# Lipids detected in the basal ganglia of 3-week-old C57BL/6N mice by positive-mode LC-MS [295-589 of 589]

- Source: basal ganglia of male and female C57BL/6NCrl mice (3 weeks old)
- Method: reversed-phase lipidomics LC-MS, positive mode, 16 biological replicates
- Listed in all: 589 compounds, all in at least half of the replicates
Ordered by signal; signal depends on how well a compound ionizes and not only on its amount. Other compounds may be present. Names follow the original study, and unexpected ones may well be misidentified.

| rank | compound | detected in |
| --- | --- | --- |
| 295 | PC 40:4 | 16/16 |
| 296 | PE 40:3 | 16/16 |
| 297 | Sphinganine | 16/16 |
| 298 | SHexCer 18:1;O2/24:1;O | 16/16 |
| 299 | PC 31:1 | 16/16 |
| 300 | HexCer 18:0;O2/24:0 | 16/16 |
| 301 | PC O-36:6 or PC P-36:5 | 16/16 |
| 302 | PC 42:4 | 16/16 |
| 303 | LPE O-18:1 or LPE P-18:0 | 16/16 |
| 304 | TG 18:0_20:4_20:4 | 16/16 |
| 305 | PS 42:2 | 16/16 |
| 306 | PC 15:0_18:2 | 16/16 |
| 307 | TG 18:1_18:1_22:6 | 16/16 |
| 308 | PE 42:9 | 16/16 |
| 309 | LPE 16:0 | 16/16 |
| 310 | TG 18:1_20:4_22:6 | 16/16 |
| 311 | LPC 24:0 | 16/16 |
| 312 | TG 18:1_18:1_18:2 | 16/16 |
| 313 | PC 44:9 | 16/16 |
| 314 | PC 44:1 | 16/16 |
| 315 | PC O-35:7 or PC P-35:6 | 16/16 |
| 316 | SHexCer d36:2 | 16/16 |
| 317 | PC 15:0_20:4 | 16/16 |
| 318 | SM 18:2;O2/16:0 | 16/16 |
| 319 | SM 42:4;O2 | 16/16 |
| 320 | DG 18:1_24:1 | 16/16 |
| 321 | PE O-32:0 | 16/16 |
| 322 | SHexCer 18:1;O2/24:2 | 15/16 |
| 323 | DG 18:1_18:2 | 16/16 |
| 324 | PS 42:1 | 16/16 |
| 325 | TG 16:0_18:1_22:5 | 16/16 |
| 326 | DG 18:1_22:1 | 16/16 |
| 327 | PC 52:6 | 16/16 |
| 328 | PE 46:10 | 16/16 |
| 329 | TG 16:0_18:0_20:0 | 16/16 |
| 330 | PS 38:3 | 16/16 |
| 331 | PC 37:5 | 16/16 |
| 332 | PC O-42:6 or PC P-42:5 | 16/16 |
| 333 | PC P-40:7 or PC O-40:8 | 14/16 |
| 334 | PC O-40:4 or PC P-40:3 | 16/16 |
| 335 | PC 29:0 | 16/16 |
| 336 | Cer 37:1;O2 | 16/16 |
| 337 | SHexCer 18:1;O2/22:1 | 16/16 |
| 338 | PC 54:5 | 16/16 |
| 339 | DG 16:0_18:0 | 16/16 |
| 340 | PC 41:7 | 16/16 |
| 341 | PS 42:6 | 16/16 |
| 342 | PC 56:9 | 16/16 |
| 343 | PE 37:1 | 16/16 |
| 344 | TG 18:0_22:6_22:6 | 16/16 |
| 345 | PS 42:4 | 16/16 |
| 346 | TG 18:1_18:2_22:6 | 16/16 |
| 347 | PC 58:12 | 16/16 |
| 348 | DG 18:0_22:4 | 16/16 |
| 349 | LPE 17:0 | 16/16 |
| 350 | PE O-39:1 or PE P-39:0 | 16/16 |
| 351 | TG 16:0_18:2_20:5 | 16/16 |
| 352 | PC 52:5 | 16/16 |
| 353 | PC 54:7 | 16/16 |
| 354 | PE 44:11 | 16/16 |
| 355 | PE 41:7 | 16/16 |
| 356 | PS 38:6 | 16/16 |
| 357 | LPE 18:1 | 16/16 |
| 358 | PC 37:6 | 16/16 |
| 359 | PE 21:1 | 16/16 |
| 360 | PC 52:4 | 16/16 |
| 361 | DG 16:0_18:2 | 16/16 |
| 362 | SM 34:1;O3 | 16/16 |
| 363 | CE 20:4 | 16/16 |
| 364 | SHexCer 18:1;O2/23:0 | 16/16 |
| 365 | SM 39:1;O2 | 16/16 |
| 366 | PE 42:5 | 16/16 |
| 367 | PC O-55:6 or PC P-55:5 | 16/16 |
| 368 | SM 32:1;O2 | 16/16 |
| 369 | PE P-18:1_24:1 or PE O-18:2_24:1 | 16/16 |
| 370 | LPE O-16:1 or LPE P-16:0 | 16/16 |
| 371 | PE 36:0 | 16/16 |
| 372 | TG 16:0_22:4_22:6 | 16/16 |
| 373 | Cer 18:1;O2/21:0 | 16/16 |
| 374 | PC O-42:4 or PC P-42:3 | 16/16 |
| 375 | PI-Cer d35:0;O | 16/16 |
| 376 | PE P-18:0_22:0 or PE O-18:1_22:0 | 16/16 |
| 377 | LPC 20:1 | 16/16 |
| 378 | PC O-38:0 | 16/16 |
| 379 | PE O-38:5 or PE P-38:4 | 12/16 |
| 380 | TG 16:0_18:1_22:4 | 16/16 |
| 381 | SHexCer 18:0;O2/24:1 | 16/16 |
| 382 | HexCer 17:1;O3/24:0;O | 16/16 |
| 383 | SHexCer 18:1;O2/16:0 | 15/16 |
| 384 | CAR 22:4 | 16/16 |
| 385 | LPE O-18:2 | 16/16 |
| 386 | SM 43:1;O2 | 16/16 |
| 387 | TG 18:0_18:0_22:6 | 16/16 |
| 388 | LPC 20:0 | 16/16 |
| 389 | PE 38:7 | 16/16 |
| 390 | Sphingosine 20:1 | 16/16 |
| 391 | SHexCer 18:0;O2/24:0 | 16/16 |
| 392 | PI 38:3 | 16/16 |
| 393 | DG 20:0_20:4 | 16/16 |
| 394 | PI 40:4 | 16/16 |
| 395 | TG 14:0_16:0_22:6 | 16/16 |
| 396 | PC 32:3 | 16/16 |
| 397 | TG 16:0_18:2_18:2 | 16/16 |
| 398 | DG 16:0_22:4 | 16/16 |
| 399 | PC 43:1 | 16/16 |
| 400 | LPC 17:0 | 16/16 |
| 401 | PC 44:6 | 16/16 |
| 402 | PS 44:9 | 16/16 |
| 403 | TG 18:0_18:1_20:1 | 16/16 |
| 404 | Cer 18:1;O2/22:0 | 16/16 |
| 405 | TG 16:0_18:1_22:3 | 16/16 |
| 406 | SHexCer 18:1;O2/20:0;O | 16/16 |
| 407 | TG 14:0_16:0_18:2 | 16/16 |
| 408 | PC 22:0_20:3 | 16/16 |
| 409 | PC 37:3 | 16/16 |
| 410 | CAR 18:2 | 16/16 |
| 411 | LPC 22:0 | 16/16 |
| 412 | PC 35:4 | 16/16 |
| 413 | TG 56:7 | 16/16 |
| 414 | LPC 18:2 | 16/16 |
| 415 | TG 16:0_18:1_22:0 | 16/16 |
| 416 | CAR 20:1 | 16/16 |
| 417 | DG 16:0_20:3 | 16/16 |
| 418 | TG 47:0 | 16/16 |
| 419 | DG 20:1_20:4 | 16/16 |
| 420 | TG 18:1_18:2_18:2 | 16/16 |
| 421 | PC 39:7 | 16/16 |
| 422 | PC 58:11 | 16/16 |
| 423 | PC 17:1_18:2 | 16/16 |
| 424 | TG 46:1 | 16/16 |
| 425 | CAR 12:0 | 16/16 |
| 426 | PC P-36:5 or PC O-36:6 | 16/16 |
| 427 | TG 49:1 | 16/16 |
| 428 | PS 39:6 | 16/16 |
| 429 | Cer 18:1;O2/24:0 | 15/16 |
| 430 | TG 16:0_18:2_20:4 | 16/16 |
| 431 | TG 18:0_18:1_20:3 | 16/16 |
| 432 | HexCer d44:2 | 16/16 |
| 433 | PC 58:10 | 16/16 |
| 434 | PI-Cer d40:0;O | 15/16 |
| 435 | TG 44:0 | 16/16 |
| 436 | PC 50:4 | 16/16 |
| 437 | LPC 16:1 | 16/16 |
| 438 | TG 56:0 | 16/16 |
| 439 | PC 43:5 | 16/16 |
| 440 | TG 18:1_22:6_22:6 | 16/16 |
| 441 | TG 18:1_18:1_22:0 | 16/16 |
| 442 | PC O-38:6 or PC P-38:5 | 16/16 |
| 443 | DG 18:1_22:4 | 16/16 |
| 444 | PC O-29:6 or PC P-29:5 | 16/16 |
| 445 | TG 58:1 | 16/16 |
| 446 | TG 52:5 | 16/16 |
| 447 | TG 16:0_22:5_22:6 | 16/16 |
| 448 | TG 18:1_18:1_24:0 | 16/16 |
| 449 | PC 44:3 | 16/16 |
| 450 | PI 30:0 | 16/16 |
| 451 | PC 46:4 | 16/16 |
| 452 | PS 24:0_18:1 | 16/16 |
| 453 | PI-Cer d38:4;O | 16/16 |
| 454 | PE 36:5 | 16/16 |
| 455 | PC 42:0 | 16/16 |
| 456 | HexCer 18:0;O2/24:2 | 16/16 |
| 457 | TG 18:1_18:2_18:3 | 16/16 |
| 458 | PC 43:4 | 16/16 |
| 459 | PS 36:3 | 16/16 |
| 460 | TG 18:0_18:1_22:4 | 16/16 |
| 461 | PS 34:2 | 16/16 |
| 462 | DG 32:1 | 16/16 |
| 463 | HexCer d46:4 | 16/16 |
| 464 | CAR 22:6 | 16/16 |
| 465 | TG 16:0_17:0_18:0 | 16/16 |
| 466 | BMP 18:1_22:6 | 16/16 |
| 467 | TG 48:6 | 16/16 |
| 468 | TG 36:0 | 16/16 |
| 469 | CAR 20:0 | 16/16 |
| 470 | PC O-27:6 or PC P-27:5 | 16/16 |
| 471 | PC O-25:6 or PC P-25:5 | 16/16 |
| 472 | CAR 14:1 | 16/16 |
| 473 | PC 56:7 | 16/16 |
| 474 | SM 33:1;O2 | 16/16 |
| 475 | LPC 20:2 | 16/16 |
| 476 | TG 15:0_16:0_18:2 | 16/16 |
| 477 | DG 17:0_18:1 | 16/16 |
| 478 | PC O-40:11 or PC P-40:10 | 16/16 |
| 479 | LPC 22:4 | 16/16 |
| 480 | PC 60:12 | 16/16 |
| 481 | TG 18:1_18:2_24:0 | 16/16 |
| 482 | TG 50:3 | 16/16 |
| 483 | PI 36:2 | 15/16 |
| 484 | TG 46:2 | 16/16 |
| 485 | TG 40:0 | 16/16 |
| 486 | PC 56:6 | 16/16 |
| 487 | PE 23:1 | 13/16 |
| 488 | PC 41:5 | 16/16 |
| 489 | LPE 20:0 | 16/16 |
| 490 | SHexCer 18:1;O2/26:1 | 15/16 |
| 491 | LPC 14:0 | 16/16 |
| 492 | DG 18:1_26:1 | 16/16 |
| 493 | TG 18:1_18:2_22:0 | 16/16 |
| 494 | TG 16:0_17:1_18:1 | 16/16 |
| 495 | PC 46:7 | 16/16 |
| 496 | LPC 24:1 | 16/16 |
| 497 | LPE 20:3 | 16/16 |
| 498 | LPC O-16:1 | 16/16 |
| 499 | PC O-31:6 or PC P-31:5 | 16/16 |
| 500 | SM 41:2;O2 | 16/16 |
| 501 | Cer 18:2;O2/21:0 | 16/16 |
| 502 | TG 16:0_17:0_18:1 | 16/16 |
| 503 | TG 18:1_18:1_22:4 | 16/16 |
| 504 | DG 17:0_20:4 | 16/16 |
| 505 | BMP 20:4_20:4 | 16/16 |
| 506 | CAR 17:0 | 16/16 |
| 507 | TG 42:0 | 16/16 |
| 508 | LPC 19:0 | 16/16 |
| 509 | LPC 22:1 | 16/16 |
| 510 | TG 14:0_15:0_16:0 | 16/16 |
| 511 | TG 44:1 | 16/16 |
| 512 | LPC P-16:0 or LPC O-16:1 | 16/16 |
| 513 | DG 18:2_20:4 | 14/16 |
| 514 | TG 50:4 | 16/16 |
| 515 | TG 51:3 | 16/16 |
| 516 | PC O-30:6 or PC P-30:5 | 16/16 |
| 517 | Cer 18:1;O2/24:3 | 12/16 |
| 518 | HexCer 18:1;O2/19:0 | 16/16 |
| 519 | LPC 24:6 | 15/16 |
| 520 | PC 46:12 | 16/16 |
| 521 | Cer 18:0;O2/18:0 | 16/16 |
| 522 | CL 34:1_36:2 | 16/16 |
| 523 | CAR 15:2 | 16/16 |
| 524 | LPC O-18:1 | 16/16 |
| 525 | PC O-43:8 or PC P-43:7 | 16/16 |
| 526 | Cer 18:2;O2/24:0 | 16/16 |
| 527 | LPC 20:3/0:0 | 16/16 |
| 528 | Cer 18:1;O2/26:0 | 16/16 |
| 529 | PI 36:5 | 16/16 |
| 530 | LPE 24:4 | 16/16 |
| 531 | Sphinganine 20:0 | 16/16 |
| 532 | SM 30:1;O2 | 16/16 |
| 533 | LPC 26:0 | 16/16 |
| 534 | TG 56:5 | 15/16 |
| 535 | LPE 22:1 | 13/16 |
| 536 | TG 38:0 | 16/16 |
| 537 | TG 56:3 | 16/16 |
| 538 | PC 46:2 | 16/16 |
| 539 | TG 54:4 | 16/16 |
| 540 | TG 53:1 | 16/16 |
| 541 | TG 17:1_18:1_18:2 | 16/16 |
| 542 | LPC 15:0 | 16/16 |
| 543 | LPE O-27:6 or LPE P-27:5 | 15/16 |
| 544 | LPC O-22:1 or LPC P-22:0 | 16/16 |
| 545 | LPE 21:0 | 14/16 |
| 546 | LPC 23:0 | 16/16 |
| 547 | LPC 26:1 | 16/16 |
| 548 | LPE 26:6 | 14/16 |
| 549 | TG 17:0_18:1_18:1 | 16/16 |
| 550 | LPE 24:5 | 16/16 |
| 551 | PC O-30:7 or PC P-30:6 | 16/16 |
| 552 | TG 48:3 | 16/16 |
| 553 | LPC O-18:0 | 16/16 |
| 554 | TG 56:4 | 16/16 |
| 555 | PC 35:3 | 10/16 |
| 556 | LPE 20:2 | 15/16 |
| 557 | PC O-32:6 or PC P-32:5 | 11/16 |
| 558 | LPE 18:2 | 16/16 |
| 559 | PC 40:8 | 14/16 |
| 560 | PC 44:0 | 16/16 |
| 561 | CE 18:4 | 12/16 |
| 562 | PC 39:0 | 16/16 |
| 563 | PC 43:6 | 12/16 |
| 564 | LPE 16:1 | 16/16 |
| 565 | PC O-44:5 or PC P-44:4 | 16/16 |
| 566 | CAR 8:1 | 15/16 |
| 567 | SM 36:3;O2 | 15/16 |
| 568 | DG 18:2_18:2 | 9/16 |
| 569 | LPE 22:3 | 16/16 |
| 570 | TG 15:0_16:1_18:2 | 15/16 |
| 571 | SHexCer 18:1;O2/18:0;O | 8/16 |
| 572 | LPC 26:3 | 8/16 |
| 573 | TG 17:0_18:1_18:2 | 15/16 |
| 574 | PC O-29:7 or PC P-29:6 | 12/16 |
| 575 | CAR 10:1 | 16/16 |
| 576 | LPC 22:5 | 16/16 |
| 577 | PC O-36:9 or PC P-36:8 | 13/16 |
| 578 | LPE 24:6 | 9/16 |
| 579 | TG 44:2 | 13/16 |
| 580 | TG 18:2_20:4_20:5 | 16/16 |
| 581 | TG 18:2_20:4_20:4 | 12/16 |
| 582 | CAR 10:0 | 16/16 |
| 583 | TG 42:1 | 10/16 |
| 584 | LPC 17:1 | 11/16 |
| 585 | Sphinganine 24:0 | 9/16 |
| 586 | TG 10:0_18:1_18:2 | 16/16 |
| 587 | PC O-34:7 or PC P-34:6 | 8/16 |
| 588 | LPC O-24:0 | 16/16 |
| 589 | TG 56:9 | 16/16 |